# Protein content of abundant-protein-depleted blood plasma from a human COVID-19 patient cohort, unfractionated DIA [1-319 of 639]

Blood plasma from patients in a COVID-19 cohort was passed over a resin that removes the 14 most abundant plasma proteins, including albumin, immunoglobulins, fibrinogen, haptoglobin, transferrin and apolipoprotein A-I. The remaining proteins were digested with trypsin and measured without fractionation by data-independent acquisition mass spectrometry. Depletion makes lower-abundance proteins easier to detect, but it also distorts the natural proportions of plasma proteins.

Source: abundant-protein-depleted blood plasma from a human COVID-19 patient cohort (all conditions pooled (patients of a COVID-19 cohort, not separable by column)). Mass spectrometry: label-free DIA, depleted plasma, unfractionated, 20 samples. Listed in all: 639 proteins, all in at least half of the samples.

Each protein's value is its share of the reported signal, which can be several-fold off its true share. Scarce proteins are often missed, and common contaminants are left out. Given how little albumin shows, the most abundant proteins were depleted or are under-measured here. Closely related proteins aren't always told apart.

symbol	protein	amount (ppm)
ALB	Albumin	91000
C3	Complement C3	70000
HPX	Hemopexin	56000
C4B	Complement C4-B	46000
SERPING1	Plasma protease C1 inhibitor	42000
APOA1	Apolipoprotein A-I	40000
CFB	Complement factor B	37000
SERPINA3	Alpha-1-antichymotrypsin	35000
CP	Ceruloplasmin	35000
VTN	Vitronectin	25000
APOB	Apolipoprotein B-100	24000
C4BPA	C4b-binding protein alpha chain	24000
KNG1	Kininogen-1	22000
AGT	Angiotensinogen	21000
PLG	Plasminogen	17000
ITIH4	Inter-alpha-trypsin inhibitor heavy chain H4	17000
F2	Prothrombin	15000
GC	Vitamin D-binding protein	14000
ITIH2	Inter-alpha-trypsin inhibitor heavy chain H2	13000
SERPINC1	Antithrombin-III	12000
TTR	Transthyretin	11000
A1BG	Alpha-1B-glycoprotein	11000
SERPINA1	Alpha-1-antitrypsin	11000
CLU	Clusterin	11000
CFH	Complement factor H	11000
APOA4	Apolipoprotein A-IV	11000
LRG1	Leucine-rich alpha-2-glycoprotein	10000
APCS	Serum amyloid P-component	10000
ITIH1	Inter-alpha-trypsin inhibitor heavy chain H1	9700
AFM	Afamin	9000
FN1	Fibronectin	8100
AHSG	Alpha-2-HS-glycoprotein	7900
HRG	Histidine-rich glycoprotein	7800
C9	Complement component C9	7800
AMBP	Protein AMBP	7700
APOC1	Apolipoprotein C-I	6700
CRP	C-reactive protein	6400
SERPIND1	Heparin cofactor 2	6400
ORM2	Alpha-1-acid glycoprotein 2	5500
C7	Complement component C7	5300
AZGP1	Zinc-alpha-2-glycoprotein	5000
C5	Complement C5	4800
ITIH3	Inter-alpha-trypsin inhibitor heavy chain H3	4600
CFI	Complement factor I	4300
SERPINA6	Corticosteroid-binding globulin	3900
SERPINA7	Thyroxine-binding globulin	3900
APOC2	Apolipoprotein C-II	3800
C1QC	Complement C1q subcomponent subunit C	3800
APOD	Apolipoprotein D	3700
RBP4	Retinol-binding protein 4	3500
FGA	Fibrinogen alpha chain	3500
GSN	Gelsolin	3400
SERPINF2	Alpha-2-antiplasmin	3400
IGFALS	Insulin-like growth factor-binding protein complex acid labile subunit	3400
FCN3	Ficolin-3	3300
HP	Haptoglobin	2900
SERPINF1	Pigment epithelium-derived factor	2700
C1S	Complement C1s subcomponent	2600
ORM1	Alpha-1-acid glycoprotein 1	2600
C6	Complement component C6	2500
LGALS3BP	Galectin-3-binding protein	2500
SERPINA4	Kallistatin	2500
LUM	Lumican	2400
PGLYRP2	N-acetylmuramoyl-L-alanine amidase	2300
KLKB1	Plasma kallikrein	2300
PON1	Serum paraoxonase/arylesterase 1	2200
C2	Complement C2	2200
PROS1	Vitamin K-dependent protein S	2100
F12	Coagulation factor XII	2100
C8G	Complement component C8 gamma chain	2000
CPN2	Carboxypeptidase N subunit 2	2000
CPB2	Carboxypeptidase B2	2000
FGB	Fibrinogen beta chain	1900
IGHG1	Immunoglobulin heavy constant gamma 1	1900
C4BPB	C4b-binding protein beta chain	1800
C8B	Complement component C8 beta chain	1800
TF	Serotransferrin	1800
C8A	Complement component C8 alpha chain	1700
FGG	Fibrinogen gamma chain	1700
LBP	Lipopolysaccharide-binding protein	1600
ECM1	Extracellular matrix protein 1	1600
C1R	Complement C1r subcomponent	1600
APOH	Beta-2-glycoprotein 1	1500
A2M	Alpha-2-macroglobulin	1500
FBLN1	Fibulin-1	1500
SAA1	Serum amyloid A-1 protein	1400
CPN1	Carboxypeptidase N catalytic chain	1400
APOA2	Apolipoprotein A-II	1400
SAA2	Serum amyloid A-2 protein	1400
F10	Coagulation factor X	1300
IGHA1	Immunoglobulin heavy constant alpha 1	1300
SAA4	Serum amyloid A-4 protein	1200
PPBP	Platelet basic protein	1100
BCHE	Cholinesterase	1000
APOE	Apolipoprotein E	980
BTD	Biotinidase	970
CLEC3B	Tetranectin	970
SHBG	Sex hormone-binding globulin	960
VWF	von Willebrand factor	890
F5	Coagulation factor V	850
F13A1	Coagulation factor XIII A chain	830
GPX3	Glutathione peroxidase 3	810
GPLD1	Phosphatidylinositol-glycan-specific phospholipase D	730
IGHM	Immunoglobulin heavy constant mu	720
F9	Coagulation factor IX	670
TBCD	Tubulin-specific chaperone D	670
ACTB/ACTG1	Actin, cytoplasmic 1	640
CNDP1	Beta-Ala-His dipeptidase	630
IGHG2	Immunoglobulin heavy constant gamma 2	620
IGKC	Immunoglobulin kappa constant	620
ADIPOQ	Adiponectin	620
APOM	Apolipoprotein M	540
C1QB	Complement C1q subcomponent subunit B	500
C1RL	Complement C1r subcomponent-like protein	490
APOC4	Apolipoprotein C-IV	490
SERPINA5	Plasma serine protease inhibitor	480
LCAT	Phosphatidylcholine-sterol acyltransferase	480
C4A	Complement C4-A	470
ATRN	Attractin	470
SERPINA10	Protein Z-dependent protease inhibitor	460
APOL1	Apolipoprotein L1	450
HBB	Hemoglobin subunit beta	440
CD14	Monocyte differentiation antigen CD14	380
F13B	Coagulation factor XIII B chain	380
SELENOP	Selenoprotein P	370
PZP	Pregnancy zone protein	370
APOC3	Apolipoprotein C-III	340
PF4	Platelet factor 4	340
LCP1	Plastin-2	330
HGFAC	Hepatocyte growth factor activator serine protease	330
CFD	Complement factor D	310
QSOX1	Sulfhydryl oxidase 1	290
GP1BA	Platelet glycoprotein Ib alpha chain	290
PRG4	Proteoglycan 4	280
MST1	Hepatocyte growth factor-like protein	280
HBA1	Hemoglobin subunit alpha	280
F11	Coagulation factor XI	280
IGFBP3	Insulin-like growth factor-binding protein 3	260
APOF	Apolipoprotein F	250
MASP1	Mannan-binding lectin serine protease 1	250
S100A9	Protein S100-A9	250
HABP2	Factor VII-activating protease	240
CFHR2	Complement factor H-related protein 2	230
LYZ	Lysozyme C	230
EFEMP1	EGF-containing fibulin-like extracellular matrix protein 1	230
SELL	L-selectin	230
PLTP	Phospholipid transfer protein	230
CDH5	Cadherin-5	220
CFHR5	Complement factor H-related protein 5	220
CST3	Cystatin-C	210
FETUB	Fetuin-B	210
PROZ	Vitamin K-dependent protein Z	200
RELN	Reelin	190
TFRC	Transferrin receptor protein 1	190
C1QA	Complement C1q subcomponent subunit A	180
TGFBI	Transforming growth factor-beta-induced protein ig-h3	170
THBS1	Thrombospondin-1	170
MASP2	Mannan-binding lectin serine protease 2	160
VCAM1	Vascular cell adhesion protein 1	160
FCGBP	IgGFc-binding protein	160
MBL2	Mannose-binding protein C	160
IGKV4-1	Immunoglobulin kappa variable 4-1	150
ACTA2	Actin, aortic smooth muscle	150
DBH	Dopamine beta-hydroxylase	140
YWHAZ	14-3-3 protein zeta/delta	140
IDE	Insulin-degrading enzyme	130
LAMP2	Lysosome-associated membrane glycoprotein 2	130
CA1	Carbonic anhydrase 1	120
MAN1A1	Mannosyl-oligosaccharide 1,2-alpha-mannosidase IA	120
IQGAP1	Ras GTPase-activating-like protein IQGAP1	110
PROC	Vitamin K-dependent protein C	110
HARS1	Histidine--tRNA ligase, cytoplasmic	110
S100A8	Protein S100-A8	110
FCN2	Ficolin-2	110
GAPDH	Glyceraldehyde-3-phosphate dehydrogenase	110
IL1RAP	Interleukin-1 receptor accessory protein	110
GGH	Gamma-glutamyl hydrolase	95
CFHR4	Complement factor H-related protein 4	94
PRDX2	Peroxiredoxin-2	92
PCYOX1	Prenylcysteine oxidase 1	92
PI16	Peptidase inhibitor 16	91
IGKV3D-11/IGKV3-11	Immunoglobulin kappa variable 3D-11	91
IGKV2-28/IGKV2D-28	Immunoglobulin kappa variable 2-28	89
IGLC2/IGLC3	Immunoglobulin lambda constant 2	85
LDHB	L-lactate dehydrogenase B chain	82
OLFM1	Noelin	82
APMAP	Adipocyte plasma membrane-associated protein	79
LILRA3	Leukocyte immunoglobulin-like receptor subfamily A member 3	73
ANPEP	Aminopeptidase N	72
FCGR3A	Low affinity immunoglobulin gamma Fc region receptor III-A	71
PFN1	Profilin-1	71
ALDOA	Fructose-bisphosphate aldolase A	70
COLEC11	Collectin-11	69
VASN	Vasorin	69
ICAM2	Intercellular adhesion molecule 2	68
HSPA5	Endoplasmic reticulum chaperone BiP	67
TPM4	Tropomyosin alpha-4 chain	65
TNXB	Tenascin-X	62
EIF4A1	Eukaryotic initiation factor 4A-I	62
CAT	Catalase	62
COLEC10	Collectin-10	61
HLA-H	Putative HLA class I histocompatibility antigen, alpha chain H	61
IGHV3-7	Immunoglobulin heavy variable 3-7	59
BST1	ADP-ribosyl cyclase/cyclic ADP-ribose hydrolase 2	59
MCAM	Cell surface glycoprotein MUC18	58
MINPP1	Multiple inositol polyphosphate phosphatase 1	58
ENPP2	Autotaxin	58
CFP	Properdin	57
PTPRJ	Receptor-type tyrosine-protein phosphatase eta	57
PROCR	Endothelial protein C receptor	56
THBS4	Thrombospondin-4	55
CHL1	Neural cell adhesion molecule L1-like protein	54
CAMP	Cathelicidin antimicrobial peptide	53
CRTAC1	Cartilage acidic protein 1	53
IGF2	Insulin-like growth factor 2	52
ICOSLG	ICOS ligand	52
B2M	Beta-2-microglobulin	51
VNN1	Pantetheinase	49
CFL1	Cofilin-1	48
LPA	Apolipoprotein(a)	47
VCL	Vinculin	47
CTSD	Cathepsin D	46
NRP1	Neuropilin-1	46
PCSK9	Proprotein convertase subtilisin/kexin type 9	46
FLNA	Filamin-A	46
PCOLCE	Procollagen C-endopeptidase enhancer 1	46
LDHA	L-lactate dehydrogenase A chain	45
ACTN1	Alpha-actinin-1	45
PLXDC2	Plexin domain-containing protein 2	45
ICAM1	Intercellular adhesion molecule 1	45
CD44	CD44 antigen	45
HSP90B1	Endoplasmin	45
MMRN2	Multimerin-2	44
ALCAM	CD166 antigen	44
LTF	Lactotransferrin	44
PTPRG	Receptor-type tyrosine-protein phosphatase gamma	43
IGFBP6	Insulin-like growth factor-binding protein 6	42
SPP2	Secreted phosphoprotein 24	42
NCAM1	Neural cell adhesion molecule 1	41
MSN	Moesin	41
TLN1	Talin-1	41
PLA2G7	Platelet-activating factor acetylhydrolase	41
F7	Coagulation factor VII	40
AOC3	Amine oxidase [copper-containing] 3	40
PON3	Serum paraoxonase/lactonase 3	40
OAF	Out at first protein homolog	38
CETP	Cholesteryl ester transfer protein	37
H4C1	Histone H4	37
PEPD	Xaa-Pro dipeptidase	36
CSF1R	Macrophage colony-stimulating factor 1 receptor	36
ADAMTS13	A disintegrin and metalloproteinase with thrombospondin motifs 13	36
PKM	Pyruvate kinase PKM	35
PPIA	Peptidyl-prolyl cis-trans isomerase A	34
GNPTG	N-acetylglucosamine-1-phosphotransferase subunit gamma	33
SFTPB	Pulmonary surfactant-associated protein B	33
COMP	Cartilage oligomeric matrix protein	33
TAGLN2	Transgelin-2	33
LCN2	Neutrophil gelatinase-associated lipocalin	33
AMPD2	AMP deaminase 2	33
POSTN	Periostin	32
ENO1	Alpha-enolase	32
IGKV2D-24/IGKV2-24	Probable non-functional immunoglobulin kappa variable 2D-24	32
PVR	Poliovirus receptor	31
CDH1	Cadherin-1	31
ITLN1	Intelectin-1	30
MMP2	72 kDa type IV collagenase	30
MAN2A1	Alpha-mannosidase 2	30
CD109	CD109 antigen	30
EEF1G	Elongation factor 1-gamma	29
MPO	Myeloperoxidase	29
HSPG2	Basement membrane-specific heparan sulfate proteoglycan core protein	29
FGL1	Fibrinogen-like protein 1	28
CNTN1	Contactin-1	27
DSG2	Desmoglein-2	27
DPP4	Dipeptidyl peptidase 4	27
MYL6	Myosin light polypeptide 6	27
GSTO1	Glutathione S-transferase omega-1	26
CTBS	Di-N-acetylchitobiase	26
TIMP1	Metalloproteinase inhibitor 1	26
DPEP2	Dipeptidase 2	26
ITGA2B	Integrin alpha-IIb	26
FUCA1	Tissue alpha-L-fucosidase	26
PLEK	Pleckstrin	26
IGFBP4	Insulin-like growth factor-binding protein 4	25
IGLV1-47	Immunoglobulin lambda variable 1-47	25
ABI3BP	Target of Nesh-SH3	25
COL6A3	Collagen alpha-3(VI) chain	25
IGHV3-49	Immunoglobulin heavy variable 3-49	25
SPARC	SPARC	24
MYH9	Myosin-9	24
PGK1	Phosphoglycerate kinase 1	24
NID1	Nidogen-1	24
SERPINA11	Serpin A11	23
CDH2	Cadherin-2	23
IL6ST	Interleukin-6 receptor subunit beta	23
TNC	Tenascin	23
GP5	Platelet glycoprotein V	22
RASA3	Ras GTPase-activating protein 3	22
ADAMTSL4	ADAMTS-like protein 4	22
TKT	Transketolase	22
LRP1	Prolow-density lipoprotein receptor-related protein 1	22
CSPG4	Chondroitin sulfate proteoglycan 4	21
FERMT3	Fermitin family homolog 3	21
BLVRB	Flavin reductase (NADPH)	21
MEGF8	Multiple epidermal growth factor-like domains protein 8	21
FBLN5	Fibulin-5	20
ALDOB	Fructose-bisphosphate aldolase B	20
TUBB	Tubulin beta chain	20
TUBA1A	Tubulin alpha-1A chain	20
HPR	Haptoglobin-related protein	19
PODXL	Podocalyxin	19
FAH	Fumarylacetoacetase	19
COL18A1	Collagen alpha-1(XVIII) chain	19
H6PD	GDH/6PGL endoplasmic bifunctional protein	19
PRDX6	Peroxiredoxin-6	19
PLIN1	Perilipin-1	19
IGHV3-23/IGHV3-30/IGHV3-30-5	Immunoglobulin heavy variable 3-23	18
SLC3A2	Amino acid transporter heavy chain SLC3A2	18
PNP	Purine nucleoside phosphorylase	18

Values are each protein's share of the total measured intensity, not absolute amounts. Complement components, serine protease inhibitors, apolipoproteins and other liver-secreted carrier proteins dominate the top of the list. Albumin, apolipoprotein A-I and alpha-1-antitrypsin remain near the top even though they are depletion targets, which reflects incomplete removal of very abundant proteins, so their ranks do not reflect native plasma levels. C-reactive protein, an acute-phase marker, ranks among the more abundant proteins in this infected cohort.